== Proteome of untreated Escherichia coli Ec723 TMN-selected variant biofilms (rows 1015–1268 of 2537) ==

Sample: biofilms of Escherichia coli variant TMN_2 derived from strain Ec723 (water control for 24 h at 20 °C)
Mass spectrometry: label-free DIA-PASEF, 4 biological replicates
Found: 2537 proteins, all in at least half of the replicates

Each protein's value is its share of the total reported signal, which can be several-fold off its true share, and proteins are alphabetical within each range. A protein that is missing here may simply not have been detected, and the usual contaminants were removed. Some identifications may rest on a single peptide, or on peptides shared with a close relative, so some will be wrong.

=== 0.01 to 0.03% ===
{"symbol": "ahpF", "protein_name": "Alkyl hydroperoxide reductase subunit F"}
{"symbol": "alsB", "protein_name": "D-allose-binding periplasmic protein"}
{"symbol": "ansB", "protein_name": "L-asparaginase 2"}
{"symbol": "aphA", "protein_name": "Class B acid phosphatase"}
{"symbol": "aroH", "protein_name": "Phospho-2-dehydro-3-deoxyheptonate aldolase, Trp-sensitive"}
{"symbol": "aroL", "protein_name": "Shikimate kinase 2"}
{"symbol": "artP", "protein_name": "Arginine transport ATP-binding protein ArtP"}
{"symbol": "asmA", "protein_name": "Protein AsmA"}
{"symbol": "atpE", "protein_name": "ATP synthase subunit c"}
{"symbol": "bcsC", "protein_name": "Cellulose synthase operon protein C"}
{"symbol": "bcsF", "protein_name": "Cellulose biosynthesis protein BcsF"}
{"symbol": "btsT", "protein_name": "Pyruvate/proton symporter BtsT"}
{"symbol": "btuB", "protein_name": "Vitamin B12 transporter BtuB"}
{"symbol": "corC", "protein_name": "Magnesium and cobalt efflux protein CorC"}
{"symbol": "cpoB", "protein_name": "Cell division coordinator CpoB"}
{"symbol": "csgB", "protein_name": "Minor curlin subunit"}
{"symbol": "cspD", "protein_name": "Cold shock-like protein CspD"}
{"symbol": "csqR", "protein_name": "HTH-type transcriptional repressor CsqR"}
{"symbol": "cutC", "protein_name": "PF03932 family protein CutC"}
{"symbol": "cysE", "protein_name": "Serine acetyltransferase"}
{"symbol": "dedD", "protein_name": "Cell division protein DedD"}
{"symbol": "djlA", "protein_name": "Co-chaperone protein DjlA"}
{"symbol": "dmsB", "protein_name": "Anaerobic dimethyl sulfoxide reductase chain B"}
{"symbol": "dsbG", "protein_name": "Thiol:disulfide interchange protein DsbG"}
{"symbol": "emrA", "protein_name": "Multidrug export protein EmrA"}
{"symbol": "epd", "protein_name": "D-erythrose-4-phosphate dehydrogenase"}
{"symbol": "eptC", "protein_name": "Phosphoethanolamine transferase EptC"}
{"symbol": "fabY", "protein_name": "Probable acyltransferase FabY"}
{"symbol": "fadH", "protein_name": "2,4-dienoyl-CoA reductase [(2E)-enoyl-CoA-producing]"}
{"symbol": "fadI", "protein_name": "3-ketoacyl-CoA thiolase FadI"}
{"symbol": "fdx", "protein_name": "2Fe-2S ferredoxin"}
{"symbol": "focA", "protein_name": "Formate channel FocA"}
{"symbol": "ftsN", "protein_name": "Cell division protein FtsN"}
{"symbol": "fumD", "protein_name": "Fumarase D"}
{"symbol": "garL", "protein_name": "5-keto-4-deoxy-D-glucarate aldolase"}
{"symbol": "garR", "protein_name": "2-hydroxy-3-oxopropionate reductase"}
{"symbol": "glnG", "protein_name": "DNA-binding transcriptional regulator NtrC"}
{"symbol": "glnP", "protein_name": "Glutamine transport system permease protein GlnP"}
{"symbol": "gloA", "protein_name": "Lactoylglutathione lyase"}
{"symbol": "gltD", "protein_name": "Glutamate synthase [NADPH] small chain"}
{"symbol": "gppA", "protein_name": "Guanosine-5'-triphosphate,3'-diphosphate pyrophosphatase"}
{"symbol": "gshB", "protein_name": "Glutathione synthetase"}
{"symbol": "gss", "protein_name": "Bifunctional glutathionylspermidine synthetase/amidase"}
{"symbol": "hdeB", "protein_name": "Acid stress chaperone HdeB"}
{"symbol": "hdhA", "protein_name": "7alpha-hydroxysteroid dehydrogenase"}
{"symbol": "hemE", "protein_name": "Uroporphyrinogen decarboxylase"}
{"symbol": "hemH", "protein_name": "Ferrochelatase"}
{"symbol": "hisA", "protein_name": "1-(5-phosphoribosyl)-5-[(5-phosphoribosylamino)methylideneamino] imidazole-4-carboxamide isomerase"}
{"symbol": "hisC", "protein_name": "Histidinol-phosphate aminotransferase"}
{"symbol": "hisI", "protein_name": "Histidine biosynthesis bifunctional protein HisIE"}
{"symbol": "hscA", "protein_name": "Chaperone protein HscA"}
{"symbol": "ilvI", "protein_name": "Acetolactate synthase isozyme 3 large subunit"}
{"symbol": "ispA", "protein_name": "Farnesyl diphosphate synthase"}
{"symbol": "lasT", "protein_name": "Uncharacterized tRNA/rRNA methyltransferase LasT"}
{"symbol": "lexA", "protein_name": "LexA repressor"}
{"symbol": "lldD", "protein_name": "L-lactate dehydrogenase"}
{"symbol": "lolD", "protein_name": "Lipoprotein-releasing system ATP-binding protein LolD"}
{"symbol": "mcbR", "protein_name": "HTH-type transcriptional regulator McbR"}
{"symbol": "menD", "protein_name": "2-succinyl-5-enolpyruvyl-6-hydroxy-3-cyclohexene-1-carboxylate synthase"}
{"symbol": "metL", "protein_name": "Bifunctional aspartokinase/homoserine dehydrogenase 2"}
{"symbol": "mfd", "protein_name": "Transcription-repair-coupling factor"}
{"symbol": "mglA", "protein_name": "Galactose/methyl galactoside import ATP-binding protein MglA"}
{"symbol": "mglC", "protein_name": "Galactose/methyl galactoside import permease protein MglC"}
{"symbol": "minC", "protein_name": "Septum site-determining protein MinC"}
{"symbol": "mipA", "protein_name": "MltA-interacting protein"}
{"symbol": "mlaF", "protein_name": "Intermembrane phospholipid transport system ATP-binding protein MlaF"}
{"symbol": "mltB", "protein_name": "Membrane-bound lytic murein transglycosylase B"}
{"symbol": "moeB", "protein_name": "Molybdopterin-synthase adenylyltransferase"}
{"symbol": "mtfA", "protein_name": "Mlc titration factor A"}
{"symbol": "mukB", "protein_name": "Chromosome partition protein MukB"}
{"symbol": "murE", "protein_name": "UDP-N-acetylmuramoyl-L-alanyl-D-glutamate--2,6-diaminopimelate ligase"}
{"symbol": "murG", "protein_name": "UDP-N-acetylglucosamine--N-acetylmuramyl-(pentapeptide) pyrophosphoryl-undecaprenol N-acetylglucosamine transferase"}
{"symbol": "nadK", "protein_name": "NAD kinase"}
{"symbol": "nadR", "protein_name": "Trifunctional NAD biosynthesis/regulator protein NadR"}
{"symbol": "nagZ", "protein_name": "Beta-hexosaminidase"}
{"symbol": "narG", "protein_name": "Respiratory nitrate reductase 1 alpha chain"}
{"symbol": "narQ", "protein_name": "Nitrate/nitrite sensor protein NarQ"}
{"symbol": "nikA", "protein_name": "Nickel-binding periplasmic protein"}
{"symbol": "nirB", "protein_name": "Nitrite reductase (NADH) large subunit"}
{"symbol": "nsrR", "protein_name": "HTH-type transcriptional repressor NsrR"}
{"symbol": "paeA", "protein_name": "Polyamine export protein"}
{"symbol": "parC", "protein_name": "DNA topoisomerase 4 subunit A"}
{"symbol": "patZ", "protein_name": "Peptidyl-lysine N-acetyltransferase PatZ"}
{"symbol": "pfkB", "protein_name": "ATP-dependent 6-phosphofructokinase isozyme 2"}
{"symbol": "phrB", "protein_name": "Deoxyribodipyrimidine photo-lyase"}
{"symbol": "potG", "protein_name": "Putrescine transport ATP-binding protein PotG"}
{"symbol": "ppsR", "protein_name": "Phosphoenolpyruvate synthase regulatory protein"}
{"symbol": "pth", "protein_name": "Peptidyl-tRNA hydrolase"}
{"symbol": "ptrA", "protein_name": "Protease 3"}
{"symbol": "purN", "protein_name": "Phosphoribosylglycinamide formyltransferase"}
{"symbol": "putP", "protein_name": "Sodium/proline symporter"}
{"symbol": "queC", "protein_name": "7-cyano-7-deazaguanine synthase"}
{"symbol": "raiA", "protein_name": "Ribosome-associated inhibitor A"}
{"symbol": "rapZ", "protein_name": "RNase adapter protein RapZ"}
{"symbol": "rbsK", "protein_name": "Ribokinase"}
{"symbol": "rclA", "protein_name": "Probable pyridine nucleotide-disulfide oxidoreductase RclA"}
{"symbol": "ribA", "protein_name": "GTP cyclohydrolase-2"}
{"symbol": "rimL", "protein_name": "Ribosomal-protein-serine acetyltransferase"}
{"symbol": "rlmI", "protein_name": "Ribosomal RNA large subunit methyltransferase I"}
{"symbol": "rnd", "protein_name": "Ribonuclease D"}
{"symbol": "rng", "protein_name": "Ribonuclease G"}
{"symbol": "rpoE", "protein_name": "ECF RNA polymerase sigma-E factor"}
{"symbol": "sdhD", "protein_name": "Succinate dehydrogenase hydrophobic membrane anchor subunit"}
{"symbol": "selB", "protein_name": "Selenocysteine-specific elongation factor"}
{"symbol": "speE", "protein_name": "Polyamine aminopropyltransferase"}
{"symbol": "spoT", "protein_name": "Bifunctional (p)ppGpp synthase/hydrolase SpoT"}
{"symbol": "sthA", "protein_name": "Soluble pyridine nucleotide transhydrogenase"}
{"symbol": "sufA", "protein_name": "Iron-sulfur cluster assembly protein SufA"}
{"symbol": "sufS", "protein_name": "Cysteine desulfurase"}
{"symbol": "tam", "protein_name": "Trans-aconitate 2-methyltransferase"}
{"symbol": "tatB", "protein_name": "Sec-independent protein translocase protein TatB"}
{"symbol": "tdcE", "protein_name": "PFL-like enzyme TdcE"}
{"symbol": "tehB", "protein_name": "Tellurite methyltransferase"}
{"symbol": "tesA", "protein_name": "Thioesterase 1/protease 1/lysophospholipase L1"}
{"symbol": "thiL", "protein_name": "Thiamine-monophosphate kinase"}
{"symbol": "tmk", "protein_name": "Thymidylate kinase"}
{"symbol": "treB", "protein_name": "PTS system trehalose-specific EIIBC component"}
{"symbol": "treC", "protein_name": "Trehalose-6-phosphate hydrolase"}
{"symbol": "trmA", "protein_name": "tRNA/tmRNA (uracil-C(5))-methyltransferase"}
{"symbol": "tsx", "protein_name": "Nucleoside-specific channel-forming protein Tsx"}
{"symbol": "ubiK", "protein_name": "Ubiquinone biosynthesis accessory factor UbiK"}
{"symbol": "uup", "protein_name": "ATP-binding protein Uup"}
{"symbol": "uxuB", "protein_name": "D-mannonate oxidoreductase"}
{"symbol": "yacL", "protein_name": "UPF0231 protein YacL"}
{"symbol": "yadG", "protein_name": "Uncharacterized ABC transporter ATP-binding protein YadG"}
{"symbol": "yajL", "protein_name": "Protein/nucleic acid deglycase 3"}
{"symbol": "ybbO", "protein_name": "Uncharacterized oxidoreductase YbbO"}
{"symbol": "ybhC", "protein_name": "Putative acyl-CoA thioester hydrolase YbhC"}
{"symbol": "ybhG", "protein_name": "UPF0194 membrane protein YbhG"}
{"symbol": "ycaC", "protein_name": "Probable hydrolase YcaC"}
{"symbol": "ycgB", "protein_name": "Uncharacterized protein YcgB"}
{"symbol": "ydhQ", "protein_name": "Protein YdhQ"}
{"symbol": "ydiJ", "protein_name": "D-2-hydroxyglutarate dehydrogenase"}
{"symbol": "yfcL", "protein_name": "Uncharacterized protein YfcL"}
{"symbol": "ygaC", "protein_name": "Uncharacterized protein YgaC"}
{"symbol": "ygfF", "protein_name": "Uncharacterized oxidoreductase YgfF"}
{"symbol": "yhfA", "protein_name": "Protein YhfA"}
{"symbol": "yhgF", "protein_name": "Protein YhgF"}
{"symbol": "yidR", "protein_name": "Uncharacterized protein YidR"}
{"symbol": "yiiS", "protein_name": "UPF0381 protein YiiS"}
{"symbol": "yjdC", "protein_name": "HTH-type transcriptional regulator YjdC"}
{"symbol": "yjdI", "protein_name": "Uncharacterized protein YjdI"}
{"symbol": "yjgM", "protein_name": "Uncharacterized N-acetyltransferase YjgM"}
{"symbol": "yjiA", "protein_name": "Zinc chaperone YjiA"}
{"symbol": "yjiM", "protein_name": "Putative dehydratase subunit YjiM"}
{"symbol": "ypfJ", "protein_name": "Uncharacterized protein YpfJ"}
{"symbol": "yqcA", "protein_name": "Flavodoxin YqcA"}
{"symbol": "yqjC", "protein_name": "Protein YqjC"}
{"symbol": "zapD", "protein_name": "Cell division protein ZapD"}
{"symbol": "zapE", "protein_name": "Cell division protein ZapE"}
{"symbol": "zntA", "protein_name": "Zinc/cadmium/lead-transporting P-type ATPase"}

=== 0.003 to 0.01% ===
{"gene_name": "alaA", "name": "Glutamate-pyruvate aminotransferase AlaA"}
{"gene_name": "amn", "name": "AMP nucleosidase"}
{"gene_name": "apaH", "name": "Bis(5'-nucleosyl)-tetraphosphatase [symmetrical]"}
{"gene_name": "argP", "name": "HTH-type transcriptional regulator ArgP"}
{"gene_name": "azoR", "name": "FMN-dependent NADH:quinone oxidoreductase"}
{"gene_name": "bglX", "name": "Periplasmic beta-glucosidase"}
{"gene_name": "citE", "name": "Citrate lyase subunit beta"}
{"gene_name": "cpxA", "name": "Sensor histidine kinase CpxA"}
{"gene_name": "cstA", "name": "Peptide transporter CstA"}
{"gene_name": "cydC", "name": "Glutathione/L-cysteine transport system ATP-binding/permease protein CydC"}
{"gene_name": "cytR", "name": "HTH-type transcriptional repressor CytR"}
{"gene_name": "dhaM", "name": "PEP-dependent dihydroxyacetone kinase, phosphoryl donor subunit DhaM"}
{"gene_name": "dnaC", "name": "Replicative helicase loader DnaC"}
{"gene_name": "dtpA", "name": "Dipeptide and tripeptide permease A"}
{"gene_name": "elaA", "name": "Protein ElaA"}
{"gene_name": "exuR", "name": "Exu regulon transcriptional regulator"}
{"gene_name": "fadA", "name": "3-ketoacyl-CoA thiolase FadA"}
{"gene_name": "fdoH", "name": "Formate dehydrogenase-O iron-sulfur subunit"}
{"gene_name": "flgH", "name": "Flagellar L-ring protein"}
{"gene_name": "folM", "name": "Dihydromonapterin reductase"}
{"gene_name": "galE", "name": "UDP-glucose 4-epimerase"}
{"gene_name": "galT", "name": "Galactose-1-phosphate uridylyltransferase"}
{"gene_name": "garD", "name": "Galactarate dehydratase (L-threo-forming)"}
{"gene_name": "ghxP", "name": "Guanine/hypoxanthine permease GhxP"}
{"gene_name": "glcG", "name": "Protein GlcG"}
{"gene_name": "hflD", "name": "High frequency lysogenization protein HflD"}
{"gene_name": "hisB", "name": "Histidine biosynthesis bifunctional protein HisB"}
{"gene_name": "hisF", "name": "Imidazole glycerol phosphate synthase subunit HisF"}
{"gene_name": "hisG", "name": "ATP phosphoribosyltransferase"}
{"gene_name": "holC", "name": "DNA polymerase III subunit chi"}
{"gene_name": "hpf", "name": "Ribosome hibernation promoting factor"}
{"gene_name": "hpt", "name": "Hypoxanthine phosphoribosyltransferase"}
{"gene_name": "hyaA", "name": "Hydrogenase-1 small chain"}
{"gene_name": "ilvA", "name": "L-threonine dehydratase biosynthetic IlvA"}
{"gene_name": "ilvD", "name": "Dihydroxy-acid dehydratase"}
{"gene_name": "iscA", "name": "Iron-binding protein IscA"}
{"gene_name": "leuB", "name": "3-isopropylmalate dehydrogenase"}
{"gene_name": "leuC", "name": "3-isopropylmalate dehydratase large subunit"}
{"gene_name": "lysU", "name": "Lysine--tRNA ligase, heat inducible"}
{"gene_name": "matP", "name": "Macrodomain Ter protein"}
{"gene_name": "metB", "name": "Cystathionine gamma-synthase"}
{"gene_name": "metC", "name": "Cystathionine beta-lyase MetC"}
{"gene_name": "metE", "name": "5-methyltetrahydropteroyltriglutamate--homocysteine methyltransferase"}
{"gene_name": "metJ", "name": "Met repressor"}
{"gene_name": "mraZ", "name": "Transcriptional regulator MraZ"}
{"gene_name": "mrcA", "name": "Penicillin-binding protein 1A"}
{"gene_name": "murB", "name": "UDP-N-acetylenolpyruvoylglucosamine reductase"}
{"gene_name": "murF", "name": "UDP-N-acetylmuramoyl-tripeptide--D-alanyl-D-alanine ligase"}
{"gene_name": "nanA", "name": "N-acetylneuraminate lyase"}
{"gene_name": "narL", "name": "Nitrate/nitrite response regulator protein NarL"}
{"gene_name": "nudE", "name": "ADP compounds hydrolase NudE"}
{"gene_name": "oxyR", "name": "DNA-binding transcriptional dual regulator OxyR"}
{"gene_name": "pabC", "name": "Aminodeoxychorismate lyase"}
{"gene_name": "pcnB", "name": "Poly(A) polymerase I"}
{"gene_name": "pncA", "name": "Nicotinamidase"}
{"gene_name": "potA", "name": "Spermidine/putrescine import ATP-binding protein PotA"}
{"gene_name": "preT", "name": "NAD-dependent dihydropyrimidine dehydrogenase subunit PreT"}
{"gene_name": "prfA", "name": "Peptide chain release factor RF1"}
{"gene_name": "prpC", "name": "2-methylcitrate synthase"}
{"gene_name": "prpE", "name": "Propionate--CoA ligase"}
{"gene_name": "pstB", "name": "Phosphate import ATP-binding protein PstB"}
{"gene_name": "ptsP", "name": "Phosphoenolpyruvate-dependent phosphotransferase system"}
{"gene_name": "rffG", "name": "dTDP-glucose 4,6-dehydratase 2"}
{"gene_name": "rimO", "name": "Ribosomal protein uS12 methylthiotransferase RimO"}
{"gene_name": "rlmM", "name": "Ribosomal RNA large subunit methyltransferase M"}
{"gene_name": "rpiR", "name": "HTH-type transcriptional regulator RpiR"}
{"gene_name": "rseA", "name": "Anti-sigma-E factor RseA"}
{"gene_name": "rsmD", "name": "Ribosomal RNA small subunit methyltransferase D"}
{"gene_name": "rsmG", "name": "Ribosomal RNA small subunit methyltransferase G"}
{"gene_name": "sbp", "name": "Sulfate-binding protein"}
{"gene_name": "secE", "name": "Protein translocase subunit SecE"}
{"gene_name": "smrB", "name": "Ribosome rescue factor SmrB"}
{"gene_name": "solA", "name": "N-methyl-L-tryptophan oxidase"}
{"gene_name": "speC", "name": "Constitutive ornithine decarboxylase"}
{"gene_name": "tatA", "name": "Sec-independent protein translocase protein TatA"}
{"gene_name": "tatD", "name": "3'-5' ssDNA/RNA exonuclease TatD"}
{"gene_name": "thyA", "name": "Thymidylate synthase"}
{"gene_name": "tnaB", "name": "Low affinity tryptophan permease"}
{"gene_name": "trhP", "name": "tRNA hydroxylation protein P"}
{"gene_name": "tyrR", "name": "HTH-type transcriptional regulatory protein TyrR"}
{"gene_name": "ubiD", "name": "3-octaprenyl-4-hydroxybenzoate carboxy-lyase"}
{"gene_name": "ugpQ", "name": "Glycerophosphodiester phosphodiesterase, cytoplasmic"}
{"gene_name": "waaP", "name": "Lipopolysaccharide core heptose(I) kinase WaaP"}
{"gene_name": "waaQ", "name": "Lipopolysaccharide heptosyltransferase 3"}
{"gene_name": "ybdK", "name": "Putative glutamate--cysteine ligase 2"}
{"gene_name": "ybfA", "name": "Uncharacterized protein YbfA"}
{"gene_name": "ybhK", "name": "Putative gluconeogenesis factor"}
{"gene_name": "ybjQ", "name": "UPF0145 protein YbjQ"}
{"gene_name": "ycbB", "name": "Probable L,D-transpeptidase YcbB"}
{"gene_name": "yceB", "name": "Uncharacterized lipoprotein YceB"}
{"gene_name": "ychN", "name": "Protein YchN"}
{"gene_name": "yciA", "name": "Acyl-CoA thioester hydrolase YciA"}
{"gene_name": "yecM", "name": "Protein YecM"}
{"gene_name": "yedP", "name": "Mannosyl-3-phosphoglycerate phosphatase"}
{"gene_name": "yfaY", "name": "NMN amidohydrolase-like protein YfaY"}
{"gene_name": "yffB", "name": "Protein YffB"}
{"gene_name": "yfgD", "name": "Uncharacterized protein YfgD"}
{"gene_name": "yfiB", "name": "Putative lipoprotein YfiB"}
{"gene_name": "ygdR", "name": "Uncharacterized lipoprotein YgdR"}
{"gene_name": "yigB", "name": "5-amino-6-(5-phospho-D-ribitylamino)uracil phosphatase YigB"}
{"gene_name": "yqhD", "name": "NADPH-dependent aldehyde reductase YqhD"}
{"gene_name": "zapA", "name": "Cell division protein ZapA"}
{"gene_name": "zipA", "name": "Cell division protein ZipA"}